**Proteome of spermatostyles from the sharpshooter leafhopper Cuerna striata (1 to 221 of 1768)**

Spermatostyles are rod-like structures that some insects use to bundle sperm into conjugates. They have arisen independently in true bugs and in whirligig beetles. These spermatostyles were dissected from the seminal vesicles of male Cuerna striata, a sharpshooter leafhopper, and stripped of most attached sperm before analysis. Proteins were identified by searching against a predicted protein set from the species' own whole-body transcriptome, so several entries can be gene variants or fragments of the same protein family.

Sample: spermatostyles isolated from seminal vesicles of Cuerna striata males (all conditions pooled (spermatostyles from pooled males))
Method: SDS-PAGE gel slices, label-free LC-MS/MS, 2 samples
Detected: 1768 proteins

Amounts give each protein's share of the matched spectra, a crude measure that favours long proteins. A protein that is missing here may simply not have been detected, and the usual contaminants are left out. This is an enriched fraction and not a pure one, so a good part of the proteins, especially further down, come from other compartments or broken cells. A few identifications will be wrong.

| rank | gene name | accession | name | share (%) |
| --- | --- | --- | --- | --- |
| 1 | g.28965 | A0A1B6FQ04 | Tubulin beta chain | 3.3 |
| 2 | g.10433 | A0A1B6G946 | Tubulin alpha chain | 2.6 |
| 3 | g.23098 | A0A1B6G7K8 | Cytosol aminopeptidase | 1.8 |
| 4 | g.27273 | A0A1B6GLC1 | Cytosol aminopeptidase domain-containing protein | 1.5 |
| 5 | g.22067 | A0A1B6F8M8 | Cytosol aminopeptidase | 1.4 |
| 6 | g.23397 | A0A1B6FW63 | Citrate synthase | 1.3 |
| 7 | g.28406 | A0A1B6GBZ3 | Amine oxidase domain-containing protein | 1.1 |
| 8 | g.12758 | A0A1B6FKB6 | Glutamine synthetase | 1 |
| 9 | g.30546 | A0A1B6F7Z4 | Glutamate dehydrogenase | 1 |
| 10 | g.37025 | A0A1B6G2I2 | aconitate hydratase | 0.87 |
| 11 | g.27274 | A0A1B6FCZ9 | Uncharacterized protein | 0.8 |
| 12 | g.14109 | A0A1B6FE83 | Cytosol aminopeptidase | 0.76 |
| 13 | g.31312 | A0A1B6F4T9 | MICOS complex subunit MIC60 | 0.72 |
| 14 | g.35283 | A0A1B6EIN3 | arginine kinase | 0.72 |
| 15 | g.22941 | A0A1B6ENI6 | ATP synthase subunit beta | 0.67 |
| 16 | g.28695 | A0A1B6G7P2 | Tubulin alpha chain | 0.67 |
| 17 | g.18179 | A0A1B6FYU9 | Uncharacterized protein | 0.65 |
| 18 | g.26756 | A0A1B6H4I5 | Glyceraldehyde-3-phosphate dehydrogenase | 0.61 |
| 19 | g.31398 | A0A1B6FR19 | ATP synthase subunit alpha | 0.58 |
| 20 | g.16097 | A0A1B6G5A7 | Uncharacterized protein | 0.55 |
| 21 | g.20848 | A0A1B6EUW2 | 2-oxoglutarate dehydrogenase, mitochondrial | 0.54 |
| 22 | g.14203 | A0A1B6EXE0 | Actin | 0.53 |
| 23 | g.22071 | A0A1B6F9Z0 | Cytosol aminopeptidase | 0.53 |
| 24 | g.21583 | A0A1B6FPH6 | Uncharacterized protein | 0.52 |
| 25 | g.25278 | A0A1B6GQI8 | Uncharacterized protein | 0.51 |
| 26 | g.26414 | A0A1B6GLP2 | Mitochondrial-processing peptidase subunit beta | 0.45 |
| 27 | g.14625 | A0A1B6FIQ2 | ADP/ATP translocase | 0.45 |
| 28 | g.17945 | A0A1B6F8W9 | Cytosol aminopeptidase | 0.44 |
| 29 | g.36720 | A0A1B6EUW7 | Cytosol aminopeptidase domain-containing protein | 0.39 |
| 30 | g.36590 | A0A1B6F2J6 | MICOS complex subunit MIC60 | 0.39 |
| 31 | g.14642 | A0A1B6FKJ6 | Phosphate carrier protein, mitochondrial | 0.38 |
| 32 | g.40483 | A0A1B6FND4 | Hemocyanin/hexamerin middle domain-containing protein | 0.37 |
| 33 | g.17427 | A0A1B6FNK7 | Protein FAM154B | 0.37 |
| 34 | g.36587 | A0A1B6FPY3 | MICOS complex subunit MIC60 | 0.37 |
| 35 | g.43130 | A0A1B6ENV6 | cAMP-dependent protein kinase type II regulatory subunit | 0.36 |
| 36 | g.23911 | A0A1B6GN08 | Tektin | 0.34 |
| 37 | g.17756 | A0A1B6F736 | Pyruvate kinase | 0.34 |
| 38 | g.27942 | A0A1B6GVF0 | DUF4795 domain-containing protein | 0.34 |
| 39 | g.31431 | A0A1B6GR79 | fumarate hydratase | 0.33 |
| 40 | g.37650 | A0A1B6GP07 | Uncharacterized protein | 0.33 |
| 41 | g.42201 | A0A1B6GT63 | Dihydrolipoyllysine-residue succinyltransferase component of 2-oxoglutarate dehydrogenase complex, mitochondrial | 0.33 |
| 42 | g.25466 | A0A1B6F785 | Cytosol aminopeptidase | 0.33 |
| 43 | g.33760 | A0A1B6GJ23 | Multifunctional fusion protein | 0.32 |
| 44 | g.25156 | A0A1B6FG62 | DJ-1/PfpI domain-containing protein | 0.31 |
| 45 | g.33273 | A0A1B6GA36 | Malate dehydrogenase | 0.3 |
| 46 | g.23115 | A0A1B6EK62 | Cytosol aminopeptidase | 0.3 |
| 47 | g.23169 | A0A1B6GRA5 | Tubulin beta chain | 0.3 |
| 48 | g.28722 | A0A1B6FL84 | Fructose-bisphosphate aldolase | 0.3 |
| 49 | g.32510 | A0A1B6ENF3 | Glyceraldehyde-3-phosphate dehydrogenase | 0.29 |
| 50 | g.20517 | A0A1B6EZ12 | succinate dehydrogenase | 0.29 |
| 51 | g.15095 | A0A1B6FW22 | Uncharacterized protein | 0.28 |
| 52 | g.35892 | A0A1B6GSH8 | Uncharacterized protein | 0.28 |
| 53 | g.36014 | A0A1B6EHH6 | Acetyl-CoA hydrolase/transferase C-terminal domain-containing protein | 0.28 |
| 54 | g.16532 | A0A1B6GI54 | MICOS complex subunit | 0.28 |
| 55 | g.21489 | A0A1B6GVQ4 | Uncharacterized protein | 0.26 |
| 56 | g.20345 | A0A1B6FBB2 | Peptidase M20 dimerisation domain-containing protein | 0.26 |
| 57 | g.37110 | A0A1B6GNX8 | Ornithine aminotransferase | 0.26 |
| 58 | g.22184 | A0A1B6EI92 | 15-hydroxyprostaglandin dehydrogenase | 0.26 |
| 59 | g.29162 | A0A1B6FJV1 | Persulfide dioxygenase ETHE1, mitochondrial | 0.26 |
| 60 | g.35329 | A0A1B6FNU9 | Malic enzyme | 0.25 |
| 61 | g.14810 | A0A1B6EMM2 | Uncharacterized protein | 0.25 |
| 62 | g.33526 | A0A1B6EZ02 | Uncharacterized protein | 0.25 |
| 63 | g.16401 | A0A1B6H019 | Dynein intermediate chain 3, ciliary | 0.25 |
| 64 | g.33576 | A0A1B6GL70 | Uncharacterized protein | 0.25 |
| 65 | g.17591 | A0A1B6F1E5 | Malate dehydrogenase | 0.24 |
| 66 | g.27538 | A0A1B6GBY5 | Uncharacterized protein | 0.24 |
| 67 | g.35302 | A0A1B6FCS1 | Triosephosphate isomerase | 0.24 |
| 68 | COII | A0A089X4U1 | Cytochrome c oxidase subunit 2 | 0.24 |
| 69 | g.24524 | A0A1B6FXI1 | Uncharacterized protein | 0.24 |
| 70 | g.28699 | A0A1B6EJZ0 | Tubulin/FtsZ 2-layer sandwich domain-containing protein | 0.23 |
| 71 | g.36223 | A0A1B6FRX0 | NADP-dependent oxidoreductase domain-containing protein | 0.23 |
| 72 | g.25433 | A0A1B6GWJ6 | Tektin | 0.23 |
| 73 | g.40966 | A0A1B6FLT0 | Mitochondrial 2-oxoglutarate/malate carrier protein | 0.23 |
| 74 | g.22201 | A0A1B6FSU6 | Succinate--CoA ligase | 0.23 |
| 75 | g.36670 | A0A1B6EQX6 | L-lactate dehydrogenase | 0.23 |
| 76 | g.25438 | A0A1B6GIK9 | glyceraldehyde-3-phosphate dehydrogenase (NADP(+)) (phosphorylating) | 0.23 |
| 77 | g.21069 | A0A1B6ENF8 | Uncharacterized protein | 0.23 |
| 78 | g.35374 | A0A1B6GXP0 | isocitrate dehydrogenase (NAD(+)) | 0.22 |
| 79 | g.27094 | A0A1B6F5Q6 | Uncharacterized protein | 0.22 |
| 80 | g.35356 | A0A1B6GBD3 | Peptidase M12B domain-containing protein | 0.22 |
| 81 | g.24846 | A0A1B6GLH9 | Tektin | 0.22 |
| 82 | g.16850 | A0A1B6FCE2 | Uncharacterized protein | 0.22 |
| 83 | g.31530 | A0A1B6GWY4 | Uncharacterized protein | 0.21 |
| 84 | g.27099 | A0A1B6FKQ1 | Uncharacterized protein | 0.21 |
| 85 | g.24087 | A0A1B6F5A4 | Cystatin domain-containing protein | 0.21 |
| 86 | g.37027 | A0A1B6EQJ4 | Aconitase/3-isopropylmalate dehydratase large subunit alpha/beta/alpha domain-containing protein | 0.21 |
| 87 | g.24733 | A0A1B6GIP3 | Uncharacterized protein | 0.21 |
| 88 | g.27847 | A0A1B6FJM8 | Peptidase M16 C-terminal domain-containing protein | 0.21 |
| 89 | g.27989 | A0A1B6H337 | Amine oxidase domain-containing protein | 0.21 |
| 90 | g.28612 | A0A1B6FI50 | Radial spoke head protein 9 homolog | 0.21 |
| 91 | g.10881 | A0A1B6GNJ3 | DUF4776 domain-containing protein | 0.21 |
| 92 | g.39931 | A0A1B6EM23 | Transferrin-like domain-containing protein | 0.2 |
| 93 | g.18383 | A0A1B6GN00 | Succinate dehydrogenase [ubiquinone] iron-sulfur subunit, mitochondrial | 0.2 |
| 94 | g.21469 | A0A1B6ETF8 | Uncharacterized protein | 0.2 |
| 95 | g.31496 | A0A1B6EUT8 | NADP-dependent oxidoreductase domain-containing protein | 0.2 |
| 96 | g.27574 | A0A1B6EJS3 | Fibrous sheath-interacting protein 2 | 0.2 |
| 97 | g.19714 | A0A1B6F7E2 | Sperm-associated antigen 6 | 0.2 |
| 98 | g.35379 | A0A1B6F175 | C2HC/C3H-type domain-containing protein | 0.2 |
| 99 | g.21749 | A0A1B6FNL6 | Hemocyanin/hexamerin middle domain-containing protein | 0.2 |
| 100 | g.32430 | A0A1B6FWI2 | Enolase | 0.2 |
| 101 | g.16810 | A0A1B6EMR9 | Protein kinase domain-containing protein | 0.2 |
| 102 | g.27822 | A0A1B6G4I2 | Parkin coregulated gene protein homolog | 0.19 |
| 103 | g.29890 | A0A1B6EHS6 | Moesin/ezrin/radixin homolog 1 | 0.19 |
| 104 | g.14208 | A0A1B6F0W0 | Actin | 0.19 |
| 105 | g.25440 | A0A1B6EKT3 | Glyceraldehyde 3-phosphate dehydrogenase NAD(P) binding domain-containing protein | 0.19 |
| 106 | g.21748 | A0A1B6F5E8 | Hemocyanin C-terminal domain-containing protein | 0.19 |
| 107 | g.35373 | A0A1B6EX06 | isocitrate dehydrogenase (NAD(+)) | 0.19 |
| 108 | g.22764 | A0A1B6H2C0 | dihydrolipoyl dehydrogenase | 0.19 |
| 109 | A0A1B6EZG4 | A0A1B6EZG4 | Heat shock factor 2-binding protein | 0.18 |
| 110 | g.33059 | A0A1B6FP92 | Uncharacterized protein | 0.18 |
| 111 | g.18283 | A0A1B6H510 | Uncharacterized protein | 0.18 |
| 112 | g.19233 | A0A1B6GEY0 | PLAT domain-containing protein | 0.18 |
| 113 | g.20237 | A0A1B6FRT5 | Dynein regulatory complex subunit 4 | 0.18 |
| 114 | g.40553 | A0A1B6F8M3 | AAA+ ATPase domain-containing protein | 0.18 |
| 115 | g.23122 | A0A1B6FGV6 | Uncharacterized protein | 0.17 |
| 116 | g.37665 | A0A1B6G4M4 | pyruvate kinase | 0.17 |
| 117 | g.28630 | A0A1B6FYN2 | DUF4776 domain-containing protein | 0.17 |
| 118 | g.12191 | A0A1B6GJI5 | Cytochrome c oxidase subunit 4 | 0.17 |
| 119 | g.15499 | A0A1B6GHM7 | Outer dense fiber protein 3 | 0.17 |
| 120 | g.25578 | A0A1B6G3H2 | Tubulin beta chain | 0.17 |
| 121 | g.39303 | A0A1B6FHQ9 | Aminopeptidase | 0.17 |
| 122 | g.32260 | A0A1B6FJR4 | H(+)-transporting two-sector ATPase | 0.17 |
| 123 | g.37811 | A0A1B6FG72 | Uncharacterized protein | 0.17 |
| 124 | g.34950 | A0A1B6FGN3 | Uncharacterized protein | 0.17 |
| 125 | g.25176 | A0A1B6G7X4 | Uncharacterized protein | 0.16 |
| 126 | g.21942 | A0A1B6FGQ4 | N-acetyltransferase domain-containing protein | 0.16 |
| 127 | g.15371 | A0A1B6GJ45 | NADP-dependent oxidoreductase domain-containing protein | 0.16 |
| 128 | g.21870 | A0A1B6G7T5 | Uncharacterized protein | 0.16 |
| 129 | g.25095 | A0A1B6G1K6 | Pyruvate kinase | 0.16 |
| 130 | g.28438 | A0A1B6FLZ4 | transketolase | 0.16 |
| 131 | A0A1B6EJ67 | A0A1B6EJ67 | fructose-bisphosphate aldolase | 0.16 |
| 132 | g.27470 | A0A1B6GGD5 | Ciliary microtubule inner protein 2A-C-like domain-containing protein | 0.16 |
| 133 | g.28161 | A0A1B6EMG6 | Protein disulfide-isomerase | 0.16 |
| 134 | g.17160 | A0A1B6FQJ2 | Uncharacterized protein | 0.16 |
| 135 | g.31309 | A0A1B6GI26 | MICOS complex subunit MIC60 | 0.16 |
| 136 | g.34947 | A0A1B6ES40 | Cilia- and flagella-associated protein 58 central coiled coil domain-containing protein | 0.16 |
| 137 | g.18630 | A0A1B6FTU5 | Uncharacterized protein | 0.16 |
| 138 | g.29266 | A0A1B6FXP9 | Isocitrate dehydrogenase | 0.16 |
| 139 | g.34836 | A0A1B6EXP5 | Uncharacterized protein | 0.15 |
| 140 | g.34857 | A0A1B6GLY1 | Isocitrate dehydrogenase | 0.15 |
| 141 | g.39279 | A0A1B6FKQ2 | Beta-glucuronidase | 0.15 |
| 142 | g.25385 | A0A1B6GDQ8 | Malate dehydrogenase | 0.15 |
| 143 | g.20072 | A0A1B6F780 | 14-3-3 protein zeta | 0.15 |
| 144 | g.16566 | A0A1B6FL25 | LIM zinc-binding domain-containing protein | 0.15 |
| 145 | g.23088 | A0A1B6FCN3 | Uncharacterized protein | 0.15 |
| 146 | g.11618 | A0A1B6EK86 | Oligomycin sensitivity conferral protein | 0.15 |
| 147 | g.28704 | A0A1B6G5S4 | Tubulin alpha chain | 0.15 |
| 148 | g.22846 | A0A1B6FRZ2 | Uncharacterized protein | 0.15 |
| 149 | g.22766 | A0A1B6GMW1 | Dihydrolipoamide dehydrogenase | 0.15 |
| 150 | g.8202 | A0A1B6EWA9 | Cytochrome c oxidase subunit 5A, mitochondrial | 0.15 |
| 151 | g.28702 | A0A1B6FBX8 | Tubulin/FtsZ 2-layer sandwich domain-containing protein | 0.15 |
| 152 | g.28744 | A0A1B6FJA8 | Testicular haploid expressed gene protein | 0.15 |
| 153 | g.31437 | A0A1B6FWX4 | Fumarase C C-terminal domain-containing protein | 0.14 |
| 154 | g.32128 | A0A1B6EJF4 | Uncharacterized protein | 0.14 |
| 155 | g.19234 | A0A1B6FBH7 | Fatty acid-binding protein, muscle | 0.14 |
| 156 | g.27755 | A0A1B6FVU4 | Phosphotransferase | 0.14 |
| 157 | g.14670 | A0A1B6GZ07 | Cilia- and flagella-associated protein 52 | 0.14 |
| 158 | g.32141 | A0A1B6GLC0 | L-2-hydroxyglutarate dehydrogenase, mitochondrial | 0.14 |
| 159 | g.39966 | A0A1B6F8S3 | Carboxylic ester hydrolase | 0.14 |
| 160 | g.24719 | A0A1B6F3W6 | Uncharacterized protein | 0.14 |
| 161 | g.33795 | A0A1B6FEJ6 | Serpin domain-containing protein | 0.14 |
| 162 | g.22145 | A0A1B6GCI3 | Uncharacterized protein | 0.14 |
| 163 | g.16778 | A0A1B6GBI6 | Fructose-bisphosphate aldolase | 0.14 |
| 164 | g.40044 | A0A1B6FWI5 | EF-hand domain-containing protein | 0.14 |
| 165 | g.18776 | A0A1B6ERE2 | NADH dehydrogenase [ubiquinone] iron-sulfur protein 3, mitochondrial | 0.14 |
| 166 | g.38908 | A0A1B6ELV0 | Malic enzyme | 0.14 |
| 167 | g.40042 | A0A1B6FG69 | EF-hand domain-containing protein | 0.14 |
| 168 | g.38685 | A0A1B6G843 | non-specific serine/threonine protein kinase | 0.14 |
| 169 | g.25157 | A0A1B6EMT4 | Uncharacterized protein | 0.13 |
| 170 | g.38280 | A0A1B6EWB4 | glutamate dehydrogenase | 0.13 |
| 171 | g.12650 | A0A1B6F031 | Ubiquitin-like domain-containing protein | 0.13 |
| 172 | g.29962 | A0A1B6G3K0 | Armadillo repeat-containing domain-containing protein | 0.13 |
| 173 | g.19013 | A0A1B6F5V9 | Thioredoxin domain-containing protein | 0.13 |
| 174 | g.38904 | A0A1B6H4G2 | Malic enzyme N-terminal domain-containing protein | 0.13 |
| 175 | g.11060 | A0A1B6GB62 | MICOS complex subunit MIC13 | 0.13 |
| 176 | g.36718 | A0A1B6GTQ0 | Uncharacterized protein | 0.13 |
| 177 | g.25710 | A0A1B6FQ82 | Phosphoglycerate kinase | 0.13 |
| 178 | g.26235 | A0A1B6GZ57 | NADH dehydrogenase [ubiquinone] flavoprotein 1, mitochondrial | 0.13 |
| 179 | g.14598 | A0A1B6G5B9 | Cilia- and flagella-associated protein 157 | 0.13 |
| 180 | g.41785 | A0A1B6EN98 | Alpha-1,4 glucan phosphorylase | 0.13 |
| 181 | g.33582 | A0A1B6FRK8 | Uncharacterized protein | 0.13 |
| 182 | g.14265 | A0A1B6FTN4 | AAA+ ATPase domain-containing protein | 0.13 |
| 183 | g.15284 | A0A1B6EJI5 | Uncharacterized protein | 0.13 |
| 184 | g.2471 | A0A1B6ETF6 | Uncharacterized protein | 0.13 |
| 185 | g.39672 | A0A1B6GFN7 | pyruvate dehydrogenase (acetyl-transferring) | 0.13 |
| 186 | g.13461 | A0A1B6FSX0 | Uncharacterized protein | 0.13 |
| 187 | g.27943 | A0A1B6ENX7 | DUF4795 domain-containing protein | 0.13 |
| 188 | g.20062 | A0A1B6F927 | ABC transporter domain-containing protein | 0.12 |
| 189 | g.28729 | A0A1B6F1M1 | Uncharacterized protein | 0.12 |
| 190 | g.15500 | A0A1B6F098 | Uncharacterized protein | 0.12 |
| 191 | g.23900 | A0A1B6F5N3 | J domain-containing protein | 0.12 |
| 192 | g.19952 | A0A1B6GMB1 | Uncharacterized protein | 0.12 |
| 193 | g.21788 | A0A1B6EX75 | Phosphoglycerate kinase | 0.12 |
| 194 | g.18388 | A0A1B6F8J5 | UTP--glucose-1-phosphate uridylyltransferase | 0.12 |
| 195 | g.37662 | A0A1B6F1A1 | Pyruvate kinase | 0.12 |
| 196 | g.39060 | A0A1B6F3S9 | Uncharacterized protein | 0.12 |
| 197 | g.13609 | A0A1B6ETL8 | Major facilitator superfamily (MFS) profile domain-containing protein | 0.12 |
| 198 | g.8941 | A0A1B6EQS4 | CoA-binding domain-containing protein | 0.12 |
| 199 | g.24688 | A0A1B6FT12 | Superoxide dismutase | 0.12 |
| 200 | g.36013 | A0A1B6F135 | Acetyl-CoA hydrolase/transferase N-terminal domain-containing protein | 0.12 |
| 201 | g.11557 | A0A1B6ERU0 | Protein kinase domain-containing protein | 0.12 |
| 202 | g.22928 | A0A1B6G8P4 | Molybdopterin oxidoreductase domain-containing protein | 0.12 |
| 203 | g.33660 | A0A1B6GWR2 | Uncharacterized protein | 0.12 |
| 204 | g.30520 | A0A1B6EWJ2 | Uncharacterized protein | 0.12 |
| 205 | g.23598 | A0A1B6G9F8 | Peptidase S1 domain-containing protein | 0.12 |
| 206 | g.17744 | A0A1B6F1K6 | Uncharacterized protein | 0.12 |
| 207 | g.11512 | A0A1B6F0W7 | 6-phosphogluconate dehydrogenase, decarboxylating | 0.11 |
| 208 | g.39442 | A0A1B6FKA1 | (S)-3-amino-2-methylpropionate transaminase | 0.11 |
| 209 | g.31990 | A0A1B6H0K1 | 3-hydroxyisobutyryl-CoA hydrolase, mitochondrial | 0.11 |
| 210 | g.33292 | A0A1B6FUT9 | vesicle-fusing ATPase | 0.11 |
| 211 | g.26865 | A0A1B6FFH6 | Acetyltransferase component of pyruvate dehydrogenase complex | 0.11 |
| 212 | g.21236 | A0A1B6H228 | Fatty acid-binding protein, muscle | 0.11 |
| 213 | g.29287 | A0A1B6G104 | Lon protease homolog, mitochondrial | 0.11 |
| 214 | g.42918 | A0A1B6GPJ7 | Citrate transport protein | 0.11 |
| 215 | g.8940 | A0A1B6F7H0 | ATP-citrate synthase/succinyl-CoA ligase C-terminal domain-containing protein | 0.11 |
| 216 | g.26802 | A0A1B6F8P2 | ATPase F1/V1/A1 complex alpha/beta subunit N-terminal domain-containing protein | 0.11 |
| 217 | g.10978 | A0A1B6GWP5 | Uncharacterized protein | 0.11 |
| 218 | g.19717 | A0A1B6FY04 | ATP synthase subunit b | 0.11 |
| 219 | g.22024 | A0A1B6FW29 | Choline/carnitine acyltransferase domain-containing protein | 0.11 |
| 220 | g.19902 | A0A1B6FVL1 | Uncharacterized protein | 0.11 |
| 221 | g.22232 | A0A1B6G315 | MPN domain-containing protein | 0.11 |

Many separate cytosol (leucyl) aminopeptidase entries rank near the top. This fits sperm leucyl aminopeptidases acting as a building material of spermatostyles rather than as enzymes alone. Tubulins, tektin, arginine kinase and a large set of mitochondrial respiratory and citric-acid-cycle enzymes are also prominent, most likely from sperm flagella and mitochondria still attached to the structures. Values are each protein's share of all spectra in the sample, not absolute amounts.